# STUB1 – E3 ubiquitin-protein ligase CHIP, Homo sapiens (entries 1 to 272 of 818)

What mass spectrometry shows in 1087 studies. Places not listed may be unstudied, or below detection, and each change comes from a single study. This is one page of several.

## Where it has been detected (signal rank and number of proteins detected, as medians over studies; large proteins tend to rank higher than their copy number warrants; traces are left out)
Flp-In 293 cells  #430 of 7700 (1 study)
giant cell tumor of bone cells  #500 of 7000 (1 study)
HEK293 Flp-In cells  #580 of 8400 (1 study)
QBI-293 cells  #550 of 7000 (1 study)
T-REx-293 cells  #640 of 7100 (2 studies, 610 to 670)
MD55A3 cells  #680 of 7700 (1 study)
MCF7 and T47D cells  #670 of 7400 (1 study)
1BR3-hTERT cells  #730 of 7400 (1 study)
ABC-1 cells  #510 of 3300 (1 study)
prostate cancer cells  #760 of 7100 (3 studies, 640 to 3200)
SK-N-SH cells (Homo sapiens with Severe acute respiratory syndrome coronavirus 2)  #630 of 4600 (1 study)
LN-18 cells  #460 of 2300 (1 study)
GSC456 glioblastoma stem cells  #830 of 7000 (1 study)
MRC-5 cells (Homo sapiens with Simian adenovirus Y25 with Severe acute respiratory syndrome coronavirus 2)  #770 of 5900 (1 study)
HEK293 cells  #750 of 5500 (51 studies, middle half 570 to 1100)
HEK293A cells  #750 of 4400 (1 study)
H1975 cells  #640 of 3000 (1 study)
SK-MEL-2 cells  #940 of 6600 (1 study)
perirhinal cortex  #830 of 4900 (1 study)
mammary epithelial and breast cancer cell lines  #790 of 4300 (1 study)
SNU-387 cells  #980 of 6300 (2 studies, 640 to 1300)
A549-ACE2 cells  #930 of 5700 (3 studies, 830 to 1900)
LS180 cells  #1300 of 11000 (1 study)
osteosarcoma cells  #1000 of 7100 (1 study)
hESC-derived organoids  #1100 of 7200 (1 study)
vertebra bone marrow  #930 of 5400 (1 study)
NB1 cells  #1200 of 8300 (2 studies, 670 to 1600)
2-cell embryo  #990 of 6100 (1 study)
osteoblasts  #1100 of 7100 (1 study)
Flp-In T-REx 293 cells  #1200 of 8300 (1 study)
92-1 cells  #700 of 2900 (1 study)
A549-ACE2 cells (Homo sapiens with Severe acute respiratory syndrome coronavirus 2)  #980 of 5700 (3 studies, 820 to 2000)
germinal vesicle oocytes  #1000 of 6000 (1 study)
cultured adipocytes  #1000 of 6000 (1 study)
MCF7-TR cells  #470 of 1300 (1 study)
entorhinal cortex  #920 of 4800 (1 study)
urothelial cells (Homo sapiens with BK polyomavirus)  #1200 of 7500 (1 study)
urothelial cells  #1200 of 7500 (1 study)
prefrontal cortex  #1300 of 8500 (1 study)
HEK293T cells  #970 of 5100 (48 studies, middle half 700 to 1200)
T2 cells  #940 of 4700 (1 study)
CA1 region of hippocampus  #1000 of 5300 (1 study)
synovial membrane  #1200 of 7000 (1 study)
22Rv1 cells  #1000 of 5100 (8 studies, middle half 870 to 1100)
MCF7 cells  #930 of 4400 (34 studies, middle half 760 to 1100)
SNU-C5 cells (Homo sapiens with Escherichia coli)  #1400 of 9100 (1 study)
foreskin fibroblasts  #1200 of 7200 (1 study)
tumor pericytes  #1100 of 5600 (1 study)
renal proximal tubular epithelial cells  #1200 of 7500 (1 study)
oocytes  #630 of 1900 (1 study)
renal proximal tubular epithelial cells (Homo sapiens with BK polyomavirus)  #1300 of 7500 (1 study)
SK-MEL-28 cells  #1200 of 7000 (2 studies, 1000 to 1400)
iPSC-derived retinal pigment epithelium  #1300 of 7600 (1 study)
SNU-C5 cells  #1300 of 8000 (1 study)
OV81.2 cells  #1300 of 7200 (1 study)
iPSC-derived dopaminergic neurons  #1400 of 8800 (1 study)
AsPC-1 cells  #1100 of 5300 (2 studies)
MRC-5 cells  #1000 of 4700 (2 studies, 770 to 1300)
DLD-1 cells  #930 of 3800 (9 studies, middle half 900 to 1400)
1321N1 cells  #1600 of 11000 (1 study)
SNU-423 cells  #1200 of 6600 (1 study)
HEK293T cells (Homo sapiens with Severe acute respiratory syndrome coronavirus 2)  #1100 of 5200 (1 study)
A-498 cells  #1100 of 5300 (2 studies)
SiHa cells (Homo sapiens with Human papillomavirus type 16)  #980 of 3900 (1 study)
IMR-90 cells  #1300 of 7500 (1 study)
HEK293T cells (Homo sapiens with Human immunodeficiency virus 2)  #450 of 820 (1 study)
WM239A cells  #1300 of 7200 (1 study)
NCI-H292 cells  #1200 of 6000 (1 study)
LNCaP AI cells  #1300 of 6700 (1 study)
kidney tubulointerstitium  #1300 of 6800 (1 study)
PNT1A cells  #1200 of 5300 (1 study)
hippocampus  #1000 of 4200 (3 studies, 990 to 1500)
LN-229 cells  #860 of 2900 (1 study)
pelvis bone marrow  #1200 of 5500 (1 study)
pericytes (Homo sapiens with Severe acute respiratory syndrome coronavirus 2)  #1300 of 6500 (1 study)
pericytes (Homo sapiens with Human immunodeficiency virus 1 with Severe acute respiratory syndrome coronavirus 2)  #1300 of 6500 (1 study)
MDA-MB-415 cells  #1100 of 4000 (1 study)
cancer cell lines  #1400 of 6900 (2 studies, 1300 to 1400)
SF188 cells  #880 of 2800 (1 study)
LNCaP cells  #1200 of 5000 (8 studies, middle half 850 to 1500)
melanoma  #1400 of 7300 (3 studies, 1400 to 2000)
cancer-associated fibroblasts  #1400 of 6700 (2 studies, 970 to 1800)
U-87 MG cells  #1500 of 7900 (2 studies, 950 to 2000)
HK-2 cells (Homo sapiens with Severe acute respiratory syndrome coronavirus 2)  #1100 of 4300 (1 study)
H460 cells  #1200 of 4800 (2 studies, 860 to 1500)
Panc-1 cells  #1300 of 5600 (8 studies, middle half 1000 to 1500)
RPMI-8226 cells  #1200 of 4900 (3 studies, 860 to 2000)
low-grade serous ovarian carcinoma cell lines  #1300 of 5500 (1 study)
luminal progenitor cells  #1300 of 5800 (1 study)
HT-1080 cells  #1200 of 5000 (5 studies, 930 to 2600)
NCH82 cells  #890 of 2600 (1 study)
T24 cells  #1300 of 5700 (3 studies, 510 to 2300)
iPSC-derived astrocytes (Homo sapiens with JC polyomavirus)  #1500 of 7600 (1 study)
neurons  #1300 of 5800 (1 study)
differentiated neural progenitor cells  #1400 of 5900 (1 study)
A375 cells  #1400 of 6000 (13 studies, middle half 1100 to 1700)
LS1034 cells  #1600 of 7900 (1 study)
diffuse intrinsic pontine glioma cells  #1000 of 3300 (1 study)
PEO1 cells  #1400 of 6300 (1 study)
Hs 578T cells  #1400 of 5600 (2 studies, 1200 to 1500)
SH-SY5Y cells  #1500 of 7100 (16 studies, middle half 1000 to 2000)
HCT-15 cells  #1400 of 5900 (2 studies)
HFFF-TERT fibroblasts  #1500 of 6900 (2 studies, 1400 to 1600)
iPSC-derived neural cells  #1700 of 8300 (1 study)
interventricular septum  #1300 of 5400 (1 study)
Ewing sarcoma cells  #1600 of 7300 (1 study)
MEL202 R625G-DEG cells  #1600 of 7900 (1 study)
MM6 cells  #1400 of 5900 (1 study)
GP2d cells  #1500 of 6200 (1 study)
SK-BR-3 cells  #1400 of 5600 (3 studies, 890 to 1700)
motor cortex  #1000 of 3000 (1 study)
NLF cells  #1100 of 3600 (1 study)
bone marrow mesenchymal stem cells  #1400 of 5500 (2 studies, 820 to 1900)
293T cells  #1400 of 5400 (2 studies, 890 to 1800)
iPSC-derived myoblasts  #1400 of 5700 (1 study)
epithelial cells  #1000 of 2900 (1 study)
KM12C cells  #1500 of 6800 (1 study)
skull bone marrow  #1200 of 4300 (1 study)
kidney tubules  #1300 of 5000 (1 study)
dermal microvascular endothelial cells  #1500 of 6700 (2 studies, 920 to 2200)
HFFF-TERT fibroblasts (Homo sapiens with Vaccinia virus)  #1600 of 6900 (2 studies, 1500 to 1700)
HAP1 cells  #1600 of 7100 (11 studies, middle half 1300 to 1900)
A375R cells  #1400 of 5600 (1 study)
OMM2.3 cells  #1100 of 3300 (1 study)
glioblastoma cells  #1600 of 6800 (4 studies, 1100 to 2300)
SW1990 cells  #1600 of 7000 (1 study)
skeletal muscle fibers  #850 of 2000 (6 studies, 620 to 1300)
RERF-LC-KJ cells  #1100 of 3300 (1 study)
double-positive cells  #1500 of 5800 (1 study)
H441 cells  #1700 of 7600 (3 studies, 1600 to 1900)
LM3 cells  #1400 of 5300 (1 study)
cholangiocytes  #1700 of 7500 (1 study)
OV231 cells  #1700 of 7200 (1 study)
fibroblasts (Homo sapiens with human cytomegalovirus)  #1600 of 6600 (1 study)
SK-N-BE(2)-C cells  #1300 of 4700 (1 study)
nasal epithelium ALI culture  #1300 of 4300 (1 study)
embryoid bodies  #1700 of 7200 (1 study)
OECM-1 cells  #1600 of 6700 (1 study)
proximal tubular epithelial cells  #1600 of 6400 (1 study)
HT-29 cells  #1700 of 7500 (5 studies, 800 to 2200)
hTERT RPE-1 cells  #1700 of 7100 (3 studies, 1200 to 2100)
KMS-34 cells  #1400 of 4700 (1 study)
Ishikawa cells  #1500 of 5400 (2 studies, 1400 to 1500)
Mono-Mac-6 cells  #1600 of 6000 (1 study)
aortic smooth muscle cells  #1500 of 5300 (1 study)
nasal epithelium ALI culture (Homo sapiens with Severe acute respiratory syndrome coronavirus 2)  #1300 of 4300 (1 study)
CHME3 cells  #1200 of 3800 (1 study)
ovarian clear cell carcinoma cells  #1600 of 6100 (1 study)
SK-N-SH cells  #1200 of 3300 (1 study)
bronchial epithelial cells (Homo sapiens with Severe acute respiratory syndrome-related coronavirus)  #1500 of 5400 (1 study)
LS174T cells  #1400 of 4700 (2 studies, 1100 to 1700)
lymphoma cell lines  #1900 of 9100 (1 study)
pericytes  #1600 of 6500 (1 study)
HEK293T cells (Homo sapiens with Human immunodeficiency virus 1)  #610 of 890 (1 study)
UT-7 cells  #1600 of 5900 (1 study)
substantia nigra  #1400 of 5000 (2 studies, 1100 to 1800)
SK-N-SH cells (Homo sapiens with Japanese encephalitis virus)  #1200 of 3200 (1 study)
GAMG cells  #1700 of 7000 (2 studies, 1600 to 1800)
Huh7 xenograft tumor (Homo sapiens with Mus musculus)  #1400 of 4400 (1 study)
coronary artery smooth muscle cells  #1300 of 3700 (2 studies, 1100 to 1400)
SU-DIPGXIII cells  #1100 of 2600 (1 study)
K029A cells  #1700 of 6600 (1 study)
bronchial epithelial cells (Homo sapiens with Severe acute respiratory syndrome coronavirus 2)  #1500 of 5400 (1 study)
skin-derived mast cells  #1300 of 4100 (1 study)
gingival fibroblasts (Homo sapiens with Human alphaherpesvirus 1)  #1500 of 5200 (1 study)
MelJuSo cells  #1500 of 5000 (2 studies, 960 to 2000)
valve interstitial cells  #1800 of 7600 (1 study)
SK-N-SH cells (Homo sapiens with West Nile virus)  #1200 of 3200 (1 study)
skeletal muscle  #1000 of 2600 (12 studies, middle half 970 to 1200)
OVCAR-3 cells  #1900 of 8700 (2 studies, 1800 to 2000)
RKO cells  #1600 of 5600 (8 studies, middle half 1100 to 2100)
H1299 cells  #1800 of 7300 (3 studies, 1800 to 1900)
skin organoid epidermis  #1700 of 7100 (1 study)
Huh1 cells  #1600 of 5900 (2 studies, 1500 to 1700)
fibroblasts  #1700 of 6800 (5 studies, 880 to 2800)
K562 cells  #1600 of 6100 (21 studies, middle half 1300 to 2000)
UPMD2 cells  #1200 of 3200 (1 study)
imBMEP-A cells  #1200 of 3500 (1 study)
epidermal keratinocytes  #1200 of 3400 (2 studies, 570 to 1900)
SK-MEL-147 cells  #1900 of 8000 (1 study)
293T cells (Homo sapiens with Severe acute respiratory syndrome coronavirus 2)  #1800 of 7600 (1 study)
tumor  #1700 of 6200 (1 study)
SCC13 cells  #1400 of 4400 (1 study)
VL-17A cells  #1700 of 6100 (1 study)
LX-2 cells  #1800 of 7300 (2 studies, 1700 to 2000)
BT-20 cells  #1700 of 6000 (2 studies, 1500 to 1900)
SaOS-2 cells  #1600 of 5400 (2 studies, 1400 to 1800)
THP-1 cells (Homo sapiens with Semliki Forest virus)  #1500 of 4900 (1 study)
naive pluripotent stem cells  #1400 of 4300 (1 study)
A549-hACE2 cells (Homo sapiens with Severe acute respiratory syndrome coronavirus 2)  #1800 of 6700 (1 study)
RPE1 cells  #1500 of 4600 (3 studies, 1300 to 1900)
middle temporal gyrus  #1200 of 3200 (1 study)
HFFF-TERT fibroblasts (Homo sapiens with Human betaherpesvirus 5)  #1800 of 7000 (2 studies, 1200 to 2400)
fibroblasts (Homo sapiens with Murine respirovirus)  #1900 of 7300 (1 study)
SW480 cells  #1800 of 6700 (8 studies, middle half 1700 to 2100)
MFM223 and MDA-MB-231 cells  #1800 of 6900 (1 study)
LP-1 cells  #2000 of 8100 (1 study)
adrenal gland  #1700 of 6300 (3 studies, 1600 to 2300)
induced pluripotent stem cells  #1900 of 7700 (14 studies, middle half 1500 to 2300)
iPSC-derived endothelial cells  #1800 of 6700 (1 study)
JJN-3 cells  #2000 of 8400 (1 study)
lung adenocarcinoma cells  #1900 of 7100 (2 studies, 1700 to 2100)
mesenchymal stem cells  #1700 of 6300 (3 studies, 1100 to 1800)
MV4-11 cells  #1800 of 6300 (6 studies, 1200 to 2200)
A549-hACE2 cells  #1800 of 6700 (1 study)
HMC3 cells  #2000 of 8100 (2 studies, 1600 to 2400)
Ewing sarcoma xenograft tumors (Homo sapiens with Mus musculus)  #1700 of 5600 (1 study)
BT-474 cells  #1700 of 5800 (4 studies, 1100 to 2200)
temporal cortex  #1600 of 4800 (2 studies, 1400 to 1700)
A1847 cells  #1500 of 4400 (1 study)
OPM-2 cells  #2000 of 8100 (1 study)
breast tumor  #1500 of 4400 (6 studies, 1200 to 2300)
BJ-5ta cells  #1800 of 6400 (1 study)
pluripotent stem cell-derived neurons  #1400 of 4100 (1 study)
OCI-Ly1 cells  #2000 of 7900 (1 study)
SW1463 cells  #2100 of 8600 (1 study)
N/TERT keratinocytes  #1600 of 4700 (1 study)
HPNE cells  #1600 of 4900 (1 study)
A549 cells (Homo sapiens with Influenza B virus)  #1700 of 5300 (1 study)
HBEC3-KT cells  #1500 of 4600 (1 study)
OVCAR-8 cells  #1800 of 6000 (3 studies, 1200 to 1800)
pluripotent stem cells  #1700 of 5600 (1 study)
Expi293F cells  #1300 of 3400 (1 study)
H4 neuroglioma cells  #1300 of 3500 (1 study)
brain  #1600 of 4900 (4 studies, 720 to 2600)
subcutaneous adipose tissue  #1400 of 3900 (3 studies, 860 to 1500)
dentate gyrus  #1600 of 4900 (1 study)
sensorimotor cortex  #1300 of 3200 (1 study)
EOL-1 cells  #1800 of 5900 (1 study)
iPSC-derived astrocytes  #1900 of 6800 (4 studies, 1400 to 2400)
T47D cells  #1600 of 4800 (7 studies, 800 to 2100)
kidney cortex  #1800 of 6200 (1 study)
SUM159PT cells  #1700 of 5600 (5 studies, 1200 to 2100)
MEG-01 cells  #2000 of 7300 (2 studies, 1500 to 2500)
LM2 cells  #2000 of 7400 (1 study)
colon cancer cells  #1800 of 6100 (1 study)
MCF10A cells  #1900 of 6300 (7 studies, 660 to 2000)
dermal fibroblasts  #1800 of 5700 (9 studies, middle half 1300 to 1900)
MM.1S cells  #1800 of 5600 (8 studies, middle half 1500 to 2300)
coronary artery endothelial cells  #1600 of 4700 (3 studies, 1100 to 2100)
Panc 10.05 cells  #1800 of 5500 (1 study)
monocyte-derived mature dendritic cells (Homo sapiens with Human alphaherpesvirus 2)  #1500 of 3900 (1 study)
iPSC-derived neuronal cells  #2100 of 7600 (1 study)
esophagus  #1600 of 4600 (4 studies, 1400 to 2200)
cerebral cortex  #1800 of 5500 (5 studies, 1700 to 2200)
NALM-6 cells  #2200 of 8100 (1 study)
right atrium  #1700 of 5200 (2 studies, 1400 to 2000)
trophectoderm-like cells  #2200 of 8600 (1 study)
colon organoids  #1700 of 4800 (2 studies, 1400 to 2000)
A431 cells  #1900 of 6200 (4 studies, 1500 to 2500)
KM12 cells  #2000 of 6700 (1 study)
MO3.13 cells  #1400 of 3200 (1 study)
PANC-1 and stellate cell co-culture  #1100 of 2200 (1 study)
hematopoietic stem cells  #1400 of 3500 (1 study)
mesangial cells  #2000 of 6800 (1 study)
brain organoids (Homo sapiens with Oropouche virus)  #1800 of 5200 (1 study)
lung endothelial cells  #2300 of 8500 (1 study)
prostate tumor orthograft (Homo sapiens with Mus musculus)  #1300 of 3000 (1 study)
lung microvascular endothelial cells  #1700 of 4600 (1 study)
differentiated neurons  #1400 of 3200 (1 study)
urothelial tumor cells  #1500 of 3700 (1 study)
HaCaT cells  #2100 of 7100 (4 studies, 1300 to 2900)
pancreatic cancer cells  #2100 of 7000 (2 studies, 2000 to 2100)
type 1 skeletal muscle fibers  #1100 of 1900 (1 study)
A549 cells  #2000 of 6300 (27 studies, middle half 1500 to 2200)
ovary  #1500 of 3600 (2 studies)
HFF-1 cells  #1800 of 5400 (3 studies, 1700 to 2200)
NT2 cells  #2000 of 6100 (2 studies, 1400 to 2500)
PC-3 cells  #2000 of 6400 (9 studies, middle half 1700 to 2200)
kidney endothelial cells  #2300 of 8500 (1 study)
frontal cortex  #1500 of 3700 (5 studies, 970 to 2800)
iPSC-derived neurons  #2100 of 6800 (6 studies, 1000 to 4300)